Human proteins in hormone-naive VCaP prostate cancer orthografts in nude mice [1-203 of 3055]

VCaP cells come from a vertebral bone metastasis of prostate cancer and carry an amplified androgen receptor gene and the TMPRSS2–ERG fusion. Here they were grown as orthotopic tumours in the prostate of male nude mice. Proteins were searched against human and mouse databases so that tumour-derived human proteins could be distinguished from host tissue, and only human protein groups are shown.

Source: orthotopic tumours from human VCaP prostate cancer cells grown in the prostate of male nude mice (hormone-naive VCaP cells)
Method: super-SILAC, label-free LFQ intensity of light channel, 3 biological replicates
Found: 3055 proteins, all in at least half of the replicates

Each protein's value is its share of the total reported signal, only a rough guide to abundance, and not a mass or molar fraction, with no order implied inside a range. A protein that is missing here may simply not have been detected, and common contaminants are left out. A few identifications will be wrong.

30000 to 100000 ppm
Fatty acid synthase (FASN)
DNA-dependent protein kinase catalytic subunit (PRKDC)

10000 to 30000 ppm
L-lactate dehydrogenase A chain (LDHA)

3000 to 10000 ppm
Anterior gradient protein 2 homolog (AGR2)
Aldo-keto reductase family 1 member A1 (AKR1A1)
Calnexin (CANX)
T-complex protein 1 subunit theta (CCT8)
Creatine kinase B-type (CKB)
Cytosolic non-specific dipeptidase (CNDP2)
L-xylulose reductase (DCXR)
ATP-dependent RNA helicase A (DHX9)
Elongation factor 1-alpha 1 (EEF1A1)
Alpha-enolase (ENO1)
Peptidyl-prolyl cis-trans isomerase FKBP4 (FKBP4)
Peptidyl-prolyl cis-trans isomerase FKBP5 (FKBP5)
Trifunctional purine biosynthetic protein adenosine-3 (GART)
Trifunctional enzyme subunit alpha, mitochondrial (HADHA)
Heterogeneous nuclear ribonucleoprotein A0 (HNRNPA0)
Keratin, type I cytoskeletal 18 (KRT18)
Leucine-rich PPR motif-containing protein, mitochondrial (LRPPRC)
Malate dehydrogenase, mitochondrial (MDH2)
Myosin-9 (MYH9)
Nucleolin (NCL)
Protein disulfide-isomerase (P4HB)
Poly [ADP-ribose] polymerase 1 (PARP1)
Protein disulfide-isomerase A3 (PDIA3)
Protein disulfide-isomerase A4 (PDIA4)
Phosphatidylethanolamine-binding protein 1 (PEBP1)
Phosphoglycerate kinase 1 (PGK1)
Peroxiredoxin-5, mitochondrial (PRDX5)
Peroxiredoxin-6 (PRDX6)
Polypyrimidine tract-binding protein 1 (PTBP1)
Large ribosomal subunit protein eL18 (RPL18)
Sorbitol dehydrogenase (SORD)
Lupus La protein (SSB)
Stress-induced-phosphoprotein 1 (STIP1)
Triosephosphate isomerase (TPI1)
Tubulin--tyrosine ligase-like protein 12 (TTLL12)
Cytochrome b-c1 complex subunit 2, mitochondrial (UQCRC2)
Valine--tRNA ligase (VARS1)
X-ray repair cross-complementing protein 5 (XRCC5)
X-ray repair cross-complementing protein 6 (XRCC6)

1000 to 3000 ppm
Acetyl-CoA acetyltransferase, mitochondrial (ACAT1)
Acetyl-CoA acetyltransferase, cytosolic (ACAT2)
ATP-citrate synthase (ACLY)
Prostatic acid phosphatase (ACP3)
Long-chain-fatty-acid--CoA ligase 5 (ACSL5)
Acetyl-coenzyme A synthetase 2-like, mitochondrial (ACSS1)
Alpha-actinin-4 (ACTN4)
Neuroblast differentiation-associated protein AHNAK (AHNAK)
Aldehyde dehydrogenase 1A1 (ALDH1A1)
Methylmalonate-semialdehyde/malonate-semialdehyde dehydrogenase [acylating], mitochondrial (ALDH6A1)
4-trimethylaminobutyraldehyde dehydrogenase (ALDH9A1)
Fructose-bisphosphate aldolase A (ALDOA)
THO complex subunit 4 (ALYREF)
Acidic leucine-rich nuclear phosphoprotein 32 family member A (ANP32A)
Annexin A5 (ANXA5)
Acylamino-acid-releasing enzyme (APEH)
Adipocyte plasma membrane-associated protein (APMAP)
Apolipoprotein D (APOD)
ADP-ribosylation factor 4 (ARF4)
Sodium/potassium-transporting ATPase subunit beta-3 (ATP1B3)
ATP synthase F(1) complex subunit gamma, mitochondrial (ATP5F1C)
ATP synthase F(0) complex subunit g, mitochondrial (ATP5MG)
ATP synthase peripheral stalk subunit b, mitochondrial (ATP5PB)
ATP synthase peripheral stalk subunit OSCP, mitochondrial (ATP5PO)
Glucose-6-phosphate isomerase (B4DVJ0)
Basal cell adhesion molecule (BCAM)
Branched-chain-amino-acid aminotransferase, mitochondrial (BCAT2)
Ester hydrolase C11orf54 (C11orf54)
Calreticulin (CALR)
Calpain-1 catalytic subunit (CAPN1)
Probable cysteine--tRNA ligase, mitochondrial (CARS2)
T-complex protein 1 subunit beta (CCT2)
Cadherin-1 (CDH1)
Cofilin-1 (CFL1)
Cytochrome c oxidase subunit 4 isoform 1, mitochondrial (COX4I1)
Copine-3 (CPNE3)
Citrate synthase, mitochondrial (CS)
NADH-cytochrome b5 reductase 3 (CYB5R3)
Aspartate--tRNA ligase, cytoplasmic (DARS1)
Dehydrogenase/reductase SDR family member 7 (DHRS7)
H/ACA ribonucleoprotein complex subunit DKC1 (DKC1)
Aspartyl aminopeptidase (DNPEP)
Protein DOP1B (DOP1B)
Dipeptidyl peptidase 4 (DPP4)
Dipeptidyl peptidase 2 (DPP7)
Thymidylate kinase (DTYMK)
Cytoplasmic dynein 1 heavy chain 1 (DYNC1H1)
Delta(3,5)-Delta(2,4)-dienoyl-CoA isomerase, mitochondrial (ECH1)
Enoyl-CoA delta isomerase 1, mitochondrial (ECI1)
Proteasome adapter and scaffold protein ECM29 (ECPAS)
Elongation factor 1-gamma (EEF1G)
Epoxide hydrolase 1 (EPHX1)
Bifunctional glutamate/proline--tRNA ligase (EPRS1)
Electron transfer flavoprotein subunit beta (ETFB)
Phenylalanine--tRNA ligase beta subunit (FARSB)
Fructose-1,6-bisphosphatase 1 (FBP1)
Peptidyl-prolyl cis-trans isomerase FKBP3 (FKBP3)
Ferritin heavy chain (FTH1)
Neutral alpha-glucosidase AB (GANAB)
Glyceraldehyde-3-phosphate dehydrogenase (GAPDH)
GDP-L-fucose synthase (GFUS)
Glyoxalase domain-containing protein 4 (GLOD4)
Glutamate dehydrogenase 1, mitochondrial (GLUD1/GLUD2)
Golgi membrane protein 1 (GOLM1)
Aspartate aminotransferase, cytoplasmic (GOT1)
Aspartate aminotransferase, mitochondrial (GOT2)
Glyoxylate reductase/hydroxypyruvate reductase (GRHPR)
Glutathione synthetase (GSS)
Histone H1.10 (H1-10)
Histone H1.2 (H1-2)
Histone H3-7 (H3-7)
Hydroxyacyl-coenzyme A dehydrogenase, mitochondrial (HADH)
Trifunctional enzyme subunit beta, mitochondrial (HADHB)
Heat shock 70 kDa protein 1A/1B (HEL-S-103)
Hexokinase-1 (HK1)
Heterogeneous nuclear ribonucleoprotein M (HNRNPM)
Estradiol 17-beta-dehydrogenase 11 (HSD17B11)
Heat shock protein HSP 90-alpha (HSP90AA1)
Endoplasmin (HSP90B1)
Stress-70 protein, mitochondrial (HSPA9)
60 kDa heat shock protein, mitochondrial (HSPD1)
10 kDa heat shock protein, mitochondrial (HSPE1)
Isoleucine--tRNA ligase, cytoplasmic (IARS1)
Isoleucine--tRNA ligase, mitochondrial (IARS2)
Isocitrate dehydrogenase [NADP] cytoplasmic (IDH1)
Isocitrate dehydrogenase [NADP], mitochondrial (IDH2)
Importin-4 (IPO4)
Ras GTPase-activating-like protein IQGAP1 (IQGAP1)
Ras GTPase-activating-like protein IQGAP2 (IQGAP2)
Isovaleryl-CoA dehydrogenase, mitochondrial (IVD)
Leucine--tRNA ligase, cytoplasmic (LARS1)
Delta(14)-sterol reductase LBR (LBR)
L-lactate dehydrogenase B chain (LDHB)
Protein ERGIC-53 (LMAN1)
Lamin-B1 (LMNB1)
Leucine-rich repeat-containing protein 47 (LRRC47)
Leucine-rich repeat-containing protein 59 (LRRC59)
Amine oxidase [flavin-containing] A (MAOA)
Methionine--tRNA ligase, cytoplasmic (MARS1)
DNA replication licensing factor MCM2 (MCM2)
DNA replication licensing factor MCM3 (MCM3)
DNA replication licensing factor MCM5 (MCM5)
DNA replication licensing factor MCM6 (MCM6)
Mannose-6-phosphate isomerase (MPI)
Double-strand break repair protein MRE11 (MRE11)
Myb-binding protein 1A (MYBBP1A)
Nicotinamide phosphoribosyltransferase (NAMPT)
Asparagine--tRNA ligase, cytoplasmic (NARS1)
ATP-dependent (S)-NAD(P)H-hydrate dehydratase (NAXD)
Protein NDRG1 (NDRG1)
Protein Niban 2 (NIBAN2)
nucleoside-diphosphate kinase (NME2)
Nucleolar protein 56 (NOP56)
Puromycin-sensitive aminopeptidase (NPEPPS)
Nuclear pore membrane glycoprotein 210 (NUP210)
Bifunctional phosphoribosylaminoimidazole carboxylase/phosphoribosylaminoimidazole succinocarboxamide synthetase (PAICS)
Proliferating cell nuclear antigen (PCNA)
Protein disulfide-isomerase A6 (PDIA6)
ATP-dependent 6-phosphofructokinase, platelet type (PFKP)
6-phosphogluconate dehydrogenase, decarboxylating (PGD)
Xaa-Arg dipeptidase (PM20D2)
Phosphomevalonate kinase (PMVK)
Peptidyl-prolyl cis-trans isomerase A (PPIA)
Peptidyl-prolyl cis-trans isomerase B (PPIB)
Peroxiredoxin-1 (PRDX1)
Peroxiredoxin-2 (PRDX2)
Thioredoxin-dependent peroxide reductase, mitochondrial (PRDX3)
Pre-mRNA-processing factor 19 (PRPF19)
26S proteasome non-ATPase regulatory subunit 13 (PSMD13)
Pyrroline-5-carboxylate reductase 1, mitochondrial (PYCR1)
Protein RCC2 (RCC2)
Aminopeptidase B (RNPEP)
Large ribosomal subunit protein eL13 (RPL13)
Large ribosomal subunit protein eL21 (RPL21)
Large ribosomal subunit protein eL29 (RPL29)
Large ribosomal subunit protein uL4 (RPL4)
Large ribosomal subunit protein eL6 (RPL6)
Large ribosomal subunit protein uL6 (RPL9)
Dolichyl-diphosphooligosaccharide--protein glycosyltransferase subunit 1 (RPN1)
Ribosomal L1 domain-containing protein 1 (RSL1D1)
Specifically androgen-regulated gene protein (SARG)
Lysosome membrane protein 2 (SCARB2)
Serpin B6 (SERPINB6)
Spermine synthase (SMS)
Staphylococcal nuclease domain-containing protein 1 (SND1)
Superoxide dismutase [Cu-Zn] (SOD1)
Synaptogyrin-2 (SYNGR2)
Transaldolase (TALDO1)
TRPM8 channel-associated factor 2 (TCAF2)
Talin-1 (TLN1)
Lamina-associated polypeptide 2, isoform alpha (TMPO)
Transcription intermediary factor 1-beta (TRIM28)
Tubulin beta-8 chain (TUBB8)
Thioredoxin (TXN)
UDP-N-acetylhexosamine pyrophosphorylase (UAP1)
SUMO-activating enzyme subunit 2 (UBA2)
Ubiquitin-like modifier-activating enzyme 6 (UBA6)
UDP-glucose 6-dehydrogenase (UGDH)
Uridine 5'-monophosphate synthase (UMPS)
Cytochrome b-c1 complex subunit 1, mitochondrial (UQCRC1)
Utrophin (UTRN)

Androgen-responsive proteins such as FKBP5, NDRG1 and AGR2 appear among the more abundant proteins, consistent with the active androgen signalling of these tumours. Fatty acid synthase and the DNA-repair kinase PRKDC lead the list. Because only human-specific peptides were counted, proteins highly conserved between human and mouse may be underrepresented.